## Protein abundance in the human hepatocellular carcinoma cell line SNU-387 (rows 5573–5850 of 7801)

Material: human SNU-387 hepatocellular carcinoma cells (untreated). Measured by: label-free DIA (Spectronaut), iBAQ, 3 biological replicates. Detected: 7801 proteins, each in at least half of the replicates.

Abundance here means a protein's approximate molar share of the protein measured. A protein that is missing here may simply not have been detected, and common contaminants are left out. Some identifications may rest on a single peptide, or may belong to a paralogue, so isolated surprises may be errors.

Polycomb protein SUZ12 (SUZ12): 2.1 ppm; Pleckstrin homology domain-containing family A member 3 (PLEKHA3): 2.1 ppm; Rho-related GTP-binding protein RhoD (RHOD): 2.1 ppm; Phosphatidylserine decarboxylase proenzyme, mitochondrial (PISD): 2.1 ppm; Inhibitor of nuclear factor kappa-B kinase subunit beta (IKBKB): 2.1 ppm; Phosphatidylserine synthase 1 (PTDSS1): 2.1 ppm; ATP synthase mitochondrial F1 complex assembly factor 2 (ATPAF2): 2.1 ppm; Transcription initiation factor TFIID subunit 8 (TAF8): 2.1 ppm; 5-taurinomethyluridine-[tRNA] synthase subunit GTPB3, mitochondrial (GTPBP3): 2.1 ppm; E3 ubiquitin-protein ligase Praja-2 (PJA2): 2.1 ppm; Surfeit locus protein 6 (SURF6): 2.1 ppm; G patch domain-containing protein 4 (GPATCH4): 2.1 ppm; LLGL scribble cell polarity complex component 2 (LLGL2): 2.1 ppm; Pre-mRNA-splicing factor 18 (PRPF18): 2.1 ppm; Serine/threonine-protein kinase greatwall (MASTL): 2.1 ppm; Protein argonaute-3 (AGO3): 2.1 ppm; RNA-binding protein 45 (RBM45): 2.1 ppm; Centromere protein T (CENPT): 2.1 ppm; Centrosomal AT-AC splicing factor (CENATAC): 2.1 ppm; Protein C-ets-1 (ETS1): 2.1 ppm; Zinc finger protein 511 (ZNF511): 2.1 ppm; Transmembrane prolyl 4-hydroxylase (P4HTM): 2.1 ppm; E3 ubiquitin-protein ligase UBR2 (UBR2): 2.1 ppm; Ubiquitin carboxyl-terminal hydrolase 40 (USP40): 2.1 ppm; Rho guanine nucleotide exchange factor 18 (ARHGEF18): 2.1 ppm; UBX domain-containing protein 2A (UBXN2A): 2 ppm.
E3 ubiquitin-protein ligase synoviolin (SYVN1): 2 ppm; Proto-oncogene c-Rel (REL): 2 ppm; Tripartite motif-containing protein 14 (TRIM14): 2 ppm; Mpv17-like protein 2 (MPV17L2): 2 ppm; Protein PRRC2B (PRRC2B): 2 ppm; Brefeldin A-inhibited guanine nucleotide-exchange protein 1 (ARFGEF1): 2 ppm; HAUS augmin-like complex subunit 3 (HAUS3): 2 ppm; CCR4-NOT transcription complex subunit 8 (CNOT8): 2 ppm; Suppressor of IKBKE 1 (SIKE1): 2 ppm; 6-phosphofructo-2-kinase/fructose-2,6-bisphosphatase 2 (PFKFB2): 2 ppm; Protein KHNYN (KHNYN): 2 ppm; WD repeat-containing protein 81 (WDR81): 2 ppm; Volume-regulated anion channel subunit LRRC8E (LRRC8E): 2 ppm; Non-homologous end-joining factor 1 (NHEJ1): 2 ppm; Ubiquitin-associated domain-containing protein 1 (UBAC1): 2 ppm; Butyrophilin subfamily 2 member A1 (BTN2A1): 2 ppm; Ubiquitin carboxyl-terminal hydrolase 36 (USP36): 2 ppm; Putative monooxygenase p33MONOX (KIAA1191): 2 ppm; Thymidine kinase 2, mitochondrial (TK2): 2 ppm; Cell cycle checkpoint control protein RAD9A (RAD9A): 2 ppm; Sarcolemmal membrane-associated protein (SLMAP): 2 ppm; Adenylate cyclase type 9 (ADCY9): 2 ppm; Exostosin-like 2 (EXTL2): 2 ppm; E3 ubiquitin-protein ligase RNF126 (RNF126): 2 ppm; Amyloid beta precursor protein binding family B member 2 (APBB2): 2 ppm; PHD finger protein 1 (PHF1): 2 ppm.
Mitochondrial tRNA-specific 2-thiouridylase 1 (TRMU): 2 ppm; Bromodomain-containing protein 9 (BRD9): 2 ppm; Low density lipoprotein receptor adapter protein 1 (LDLRAP1): 2 ppm; Nonsense-mediated mRNA decay factor SMG7 (SMG7): 2 ppm; RNA polymerase II elongation factor ELL (ELL): 2 ppm; Nucleolar MIF4G domain-containing protein 1 (NOM1): 2 ppm; Unconventional myosin-VI (MYO6): 2 ppm; Fidgetin-like protein 1 (FIGNL1): 2 ppm; Midasin (MDN1): 2 ppm; BAG family molecular chaperone regulator 1 (BAG1): 2 ppm; Lysosomal alpha-mannosidase (MAN2B1): 2 ppm; Mediator of RNA polymerase II transcription subunit 25 (MED25): 2 ppm; Ankyrin repeat domain-containing protein 13A (ANKRD13A): 2 ppm; Bifunctional heparan sulfate N-deacetylase/N-sulfotransferase 1 (NDST1): 2 ppm; DNA-directed RNA polymerase III subunit RPC2 (POLR3B): 2 ppm; Long-chain fatty acid transport protein 3 (SLC27A3): 2 ppm; Focadhesin (FOCAD): 2 ppm; Oligophrenin-1 (OPHN1): 2 ppm; General transcription factor IIH subunit 4 (GTF2H4): 2 ppm; Lysozyme C (LYZ): 2 ppm; Serine/threonine-protein kinase D2 (PRKD2): 2 ppm; DENN domain-containing protein 11 (DENND11): 2 ppm; E3 ubiquitin-protein ligase MIB2 (MIB2): 2 ppm; Sodium-coupled neutral amino acid symporter 2 (SLC38A2): 2 ppm; Cyclic GMP-AMP synthase (CGAS): 2 ppm; PRKR-interacting protein 1 (PRKRIP1): 2 ppm.
UL16-binding protein 2 (ULBP2): 2 ppm; Atrial natriuretic peptide receptor 2 (NPR2): 2 ppm; Protein ecdysoneless homolog (ECD): 2 ppm; Uridine diphosphate glucose pyrophosphatase NUDT14 (NUDT14): 2 ppm; Structural maintenance of chromosomes protein 5 (SMC5): 2 ppm; TNFAIP3-interacting protein 1 (TNIP1): 1.9 ppm; E3 ubiquitin-protein ligase RNF146 (RNF146): 1.9 ppm; Transcriptional adapter 1 (TADA1): 1.9 ppm; Synergin gamma (SYNRG): 1.9 ppm; 2-oxoisovalerate dehydrogenase subunit beta, mitochondrial (BCKDHB): 1.9 ppm; Collagen alpha-2(IV) chain (COL4A2): 1.9 ppm; TBC1 domain family member 2B (TBC1D2B): 1.9 ppm; Citron Rho-interacting kinase (CIT): 1.9 ppm; Mismatch repair endonuclease PMS2 (PMS2): 1.9 ppm; Ephrin type-B receptor 4 (EPHB4): 1.9 ppm; Kelch-like protein 22 (KLHL22): 1.9 ppm; Carbonic anhydrase 13 (CA13): 1.9 ppm; Ras-related protein Rab-28 (RAB28): 1.9 ppm; Leydig cell tumor 10 kDa protein homolog (C19orf53): 1.9 ppm; Protein TMEPAI (PMEPA1): 1.9 ppm; UDP-N-acetylglucosamine transferase subunit ALG14 (ALG14): 1.9 ppm; Ectonucleotide pyrophosphatase/phosphodiesterase family member 1 (ENPP1): 1.9 ppm; RNA-binding protein MEX3D (MEX3D): 1.9 ppm; 1-acyl-sn-glycerol-3-phosphate acyltransferase beta (AGPAT2): 1.9 ppm; Tax1-binding protein 1 (TAX1BP1): 1.9 ppm; Probable RNA/DNA demethylase ALKBH6 (ALKBH6): 1.9 ppm.
Mediator of RNA polymerase II transcription subunit 8 (MED8): 1.9 ppm; Transcription factor E3 (TFE3): 1.9 ppm; CDK5 regulatory subunit-associated protein 2 (CDK5RAP2): 1.9 ppm; Mitochondrial enolase superfamily member 1 (ENOSF1): 1.9 ppm; CCR4-NOT transcription complex subunit 6-like (CNOT6L): 1.9 ppm; Splicing factor Cactin (CACTIN): 1.9 ppm; Arf-GAP with SH3 domain, ANK repeat and PH domain-containing protein 3 (ASAP3): 1.9 ppm; Hsp90 co-chaperone Cdc37-like 1 (CDC37L1): 1.9 ppm; Huntingtin (HTT): 1.9 ppm; Bis(monoacylglycero)phosphate synthase CLN5 (CLN5): 1.9 ppm; R3H and coiled-coil domain-containing protein 1 (R3HCC1): 1.9 ppm; HAUS augmin-like complex subunit 7 (HAUS7): 1.9 ppm; TRAF-type zinc finger domain-containing protein 1 (TRAFD1): 1.9 ppm; AP-4 complex subunit mu-1 (AP4M1): 1.9 ppm; Arginine-glutamic acid dipeptide repeats protein (RERE): 1.9 ppm; Branched-chain alpha-ketoacid dehydrogenase kinase (BCKDK): 1.9 ppm; Kinesin-like protein KIF14 (KIF14): 1.9 ppm; Integral membrane protein 2B (ITM2B): 1.9 ppm; ADP-ribosylation factor-like protein 4C (ARL4C): 1.9 ppm; E3 ubiquitin-protein ligase ARIH2 (ARIH2): 1.9 ppm; HLA class II histocompatibility antigen, DR alpha chain (HLA-DRA): 1.9 ppm; Probable phospholipid-transporting ATPase IIA (ATP9A): 1.9 ppm; Endonuclease/exonuclease/phosphatase family domain-containing protein 1 (EEPD1): 1.9 ppm; Rho-related BTB domain-containing protein 3 (RHOBTB3): 1.9 ppm; Ral GTPase-activating protein subunit beta (RALGAPB): 1.9 ppm; Tripartite motif-containing protein 2 (TRIM2): 1.9 ppm.
G2 and S phase-expressed protein 1 (GTSE1): 1.9 ppm; Cysteine and glycine-rich protein 2 (CSRP2): 1.9 ppm; Urokinase-type plasminogen activator (PLAU): 1.9 ppm; Lysosomal thioesterase PPT2 (PPT2): 1.9 ppm; Protein JTB (JTB): 1.9 ppm; Serine/threonine-protein phosphatase 6 regulatory subunit 2 (PPP6R2): 1.9 ppm; Rab proteins geranylgeranyltransferase component A 2 (CHML): 1.9 ppm; Nitric oxide-associated protein 1 (NOA1): 1.9 ppm; Target of Nesh-SH3 (ABI3BP): 1.9 ppm; Dystrophin (DMD): 1.9 ppm; Ribonuclease P protein subunit p40 (RPP40): 1.9 ppm; E3 ubiquitin-protein ligase TRIM38 (TRIM38): 1.9 ppm; Integrator complex subunit 9 (INTS9): 1.9 ppm; Fasciculation and elongation protein zeta-2 (FEZ2): 1.9 ppm; Phosphatidylinositol 3-kinase regulatory subunit beta (PIK3R2): 1.9 ppm; Inositol 1,4,5-trisphosphate receptor-interacting protein-like 2 (ITPRIPL2): 1.9 ppm; FYVE and coiled-coil domain-containing protein 1 (FYCO1): 1.9 ppm; ATPase PAAT (PAAT): 1.9 ppm; E3 ubiquitin-protein ligase RNF149 (RNF149): 1.9 ppm; Rho GTPase-activating protein 21 (ARHGAP21): 1.9 ppm; Bombesin receptor-activated protein C6orf89 (C6orf89): 1.9 ppm; Cx9C motif-containing protein 4 (CMC4): 1.9 ppm; Transcription factor ETV6 (ETV6): 1.9 ppm; Vang-like protein 1 (VANGL1): 1.9 ppm; Epimerase family protein SDR39U1 (SDR39U1): 1.9 ppm; ELL-associated factor 1 (EAF1): 1.9 ppm.
Exostosin-1 (EXT1): 1.8 ppm; E3 ubiquitin-protein ligase RNF14 (RNF14): 1.8 ppm; Coronin-1A (CORO1A): 1.8 ppm; Collagen alpha-1(III) chain (COL3A1): 1.8 ppm; Threonine synthase-like 1 (THNSL1): 1.8 ppm; Protein dpy-30 homolog (DPY30): 1.8 ppm; Ubiquinol-cytochrome c reductase complex assembly factor 4 (UQCC4): 1.8 ppm; Putative RNA-binding protein 15B (RBM15B): 1.8 ppm; Small cell adhesion glycoprotein (SMAGP): 1.8 ppm; Sperm protein associated with the nucleus on the X chromosome B1 (SPANXB1): 1.8 ppm; Copper-transporting ATPase 1 (ATP7A): 1.8 ppm; Zinc finger MYM-type protein 3 (ZMYM3): 1.8 ppm; DmX-like protein 1 (DMXL1): 1.8 ppm; Solute carrier family 41 member 3 (SLC41A3): 1.8 ppm; Equilibrative nucleobase transporter 1 (SLC43A3): 1.8 ppm; High affinity copper uptake protein 1 (SLC31A1): 1.8 ppm; Polyisoprenoid diphosphate/phosphate phosphohydrolase PLPP6 (PLPP6): 1.8 ppm; Folliculin (FLCN): 1.8 ppm; Proline/serine-rich coiled-coil protein 1 (PSRC1): 1.8 ppm; Sentrin-specific protease 2 (SENP2): 1.8 ppm; Mitochondrial potassium channel (CCDC51): 1.8 ppm; Zinc finger protein 280C (ZNF280C): 1.8 ppm; Phospholipase B-like 1 (PLBD1): 1.8 ppm; ADP-ribosylation factor-like protein 6 (ARL6): 1.8 ppm; Peptidyl-tRNA hydrolase (PTRH1): 1.8 ppm; Protein N-terminal asparagine amidohydrolase (NTAN1): 1.8 ppm.
Coiled-coil-helix-coiled-coil-helix domain-containing protein 5 (CHCHD5): 1.8 ppm; NAD-dependent protein deacetylase sirtuin-3, mitochondrial (SIRT3): 1.8 ppm; ATPase family AAA domain-containing protein 2 (ATAD2): 1.8 ppm; Ecotropic viral integration site 5 protein homolog (EVI5): 1.8 ppm; Suppressor of tumorigenicity 7 protein (ST7): 1.8 ppm; DnaJ homolog subfamily C member 15 (DNAJC15): 1.8 ppm; Tripartite motif-containing protein 5 (TRIM5): 1.8 ppm; Dedicator of cytokinesis protein 10 (DOCK10): 1.8 ppm; Pumilio homolog 2 (PUM2): 1.8 ppm; G protein-coupled receptor kinase 6 (GRK6): 1.8 ppm; Dehydrodolichyl diphosphate synthase complex subunit DHDDS (DHDDS): 1.8 ppm; SH3KBP1-binding protein 1 (SHKBP1): 1.8 ppm; Inhibitor of growth protein 5 (ING5): 1.8 ppm; Glycoprotein endo-alpha-1,2-mannosidase (MANEA): 1.8 ppm; Cyclic AMP-dependent transcription factor ATF-7 (ATF7): 1.8 ppm; Microtubule nucleation factor SSNA1 (SSNA1): 1.8 ppm; GPI ethanolamine phosphate transferase 3, catalytic subunit (PIGO): 1.8 ppm; Mediator of RNA polymerase II transcription subunit 30 (MED30): 1.8 ppm; Pro-interleukin-16 (IL16): 1.8 ppm; AP-1 complex subunit gamma-like 2 (AP1G2): 1.8 ppm; Tubulin polyglutamylase complex subunit 1 (TPGS1): 1.8 ppm; Protein YAE1 homolog (YAE1): 1.8 ppm; Beta-arrestin-1 (ARRB1): 1.8 ppm; Pentraxin-related protein PTX3 (PTX3): 1.8 ppm; Metalloproteinase inhibitor 2 (TIMP2): 1.8 ppm; Mesoderm induction early response protein 1 (MIER1): 1.8 ppm.
Ral guanine nucleotide dissociation stimulator-like 2 (RGL2): 1.8 ppm; UPF0688 protein C1orf174 (C1orf174): 1.8 ppm; Bifunctional epoxide hydrolase 2 (EPHX2): 1.8 ppm; Decreased expression in renal and prostate cancer protein (DERPC): 1.8 ppm; Chromosome transmission fidelity protein 18 homolog (CHTF18): 1.8 ppm; Myomegalin (PDE4DIP): 1.8 ppm; 6-phosphofructo-2-kinase/fructose-2,6-bisphosphatase 3 (PFKFB3): 1.8 ppm; Integrator complex assembly factor WDR73 (WDR73): 1.8 ppm; Trafficking protein particle complex subunit 6A (TRAPPC6A): 1.8 ppm; TELO2-interacting protein 1 homolog (TTI1): 1.8 ppm; Integrator complex subunit 12 (INTS12): 1.8 ppm; Phospholipase D1 (PLD1): 1.8 ppm; GATA zinc finger domain-containing protein 1 (GATAD1): 1.7 ppm; G patch domain-containing protein 1 (GPATCH1): 1.7 ppm; TNF receptor-associated factor 6 (TRAF6): 1.7 ppm; Coagulation factor X (F10): 1.7 ppm; Zinc finger protein 512B (ZNF512B): 1.7 ppm; 5'-AMP-activated protein kinase subunit beta-2 (PRKAB2): 1.7 ppm; CD109 antigen (CD109): 1.7 ppm; Forkhead box protein J3 (FOXJ3): 1.7 ppm; Mitogen-activated protein kinase kinase kinase 4 (MAP3K4): 1.7 ppm; Transcription intermediary factor 1-alpha (TRIM24): 1.7 ppm; BAG family molecular chaperone regulator 4 (BAG4): 1.7 ppm; Ubiquinol-cytochrome-c reductase complex assembly factor 3 (UQCC3): 1.7 ppm; Ubiquinol-cytochrome c reductase complex assembly factor 5 (UQCC5): 1.7 ppm; Phosphatidylglycerophosphatase and protein-tyrosine phosphatase 1 (PTPMT1): 1.7 ppm.
Ribonuclease P protein subunit p14 (RPP14): 1.7 ppm; 2-methoxy-6-polyprenyl-1,4-benzoquinol methylase, mitochondrial (COQ5): 1.7 ppm; DNA polymerase beta (POLB): 1.7 ppm; Transmembrane protease serine 9 (TMPRSS9): 1.7 ppm; ATP-dependent RNA helicase DDX19B (DDX19B): 1.7 ppm; Tubby-related protein 3 (TULP3): 1.7 ppm; Alpha-synuclein (SNCA): 1.7 ppm; D-glutamate cyclase, mitochondrial (DGLUCY): 1.7 ppm; Serine/threonine-protein phosphatase 2B catalytic subunit gamma isoform (PPP3CC): 1.7 ppm; MAP7 domain-containing protein 2 (MAP7D2): 1.7 ppm; AN1-type zinc finger protein 5 (ZFAND5): 1.7 ppm; Ubiquitin carboxyl-terminal hydrolase CYLD (CYLD): 1.7 ppm; Chromodomain-helicase-DNA-binding protein 1 (CHD1): 1.7 ppm; Serine/Arginine-related protein 53 (RSRC1): 1.7 ppm; Ephrin type-B receptor 1 (EPHB1): 1.7 ppm; Nucleotide triphosphate diphosphatase NUDT15 (NUDT15): 1.7 ppm; Anaphase-promoting complex subunit 4 (ANAPC4): 1.7 ppm; SH3 domain-containing protein 19 (SH3D19): 1.7 ppm; StAR-related lipid transfer protein 4 (STARD4): 1.7 ppm; DNA repair endonuclease XPF (ERCC4): 1.7 ppm; Non-structural maintenance of chromosomes element 1 homolog (NSMCE1): 1.7 ppm; Signal peptide peptidase-like 2A (SPPL2A): 1.7 ppm; Nesprin-2 (SYNE2): 1.7 ppm; tRNA N(3)-cytidine methyltransferase METTL2B (METTL2B): 1.7 ppm; Ras association domain-containing protein 7 (RASSF7): 1.7 ppm; Sortilin (SORT1): 1.7 ppm.
Beta-1,3-galactosyl-O-glycosyl-glycoprotein beta-1,6-N-acetylglucosaminyltransferase (GCNT1): 1.7 ppm; Iron-sulfur cluster co-chaperone protein HscB (HSCB): 1.7 ppm; 3-oxoacyl-[acyl-carrier-protein] synthase, mitochondrial (OXSM): 1.7 ppm; Transmembrane protein 50B (TMEM50B): 1.7 ppm; Msx2-interacting protein (SPEN): 1.7 ppm; Transcription factor RelB (RELB): 1.7 ppm; Protein FAM184A (FAM184A): 1.7 ppm; SLIT-ROBO Rho GTPase-activating protein 1 (SRGAP1): 1.7 ppm; Lipid droplet-associated hydrolase (LDAH): 1.7 ppm; GPI ethanolamine phosphate transferase 2, catalytic subunit (PIGG): 1.7 ppm; Centromere protein K (CENPK): 1.7 ppm; Structural maintenance of chromosomes protein 6 (SMC6): 1.7 ppm; Kinesin-like protein KIF18B (KIF18B): 1.7 ppm; 2-oxoadipate dehydrogenase complex component E1 (DHTKD1): 1.7 ppm; Cyclin-dependent kinase inhibitor 1 (CDKN1A): 1.7 ppm; MAGUK p55 subfamily member 2 (MPP2): 1.7 ppm; Nucleolar protein 12 (NOL12): 1.7 ppm; DNA excision repair protein ERCC-5 (ERCC5): 1.7 ppm.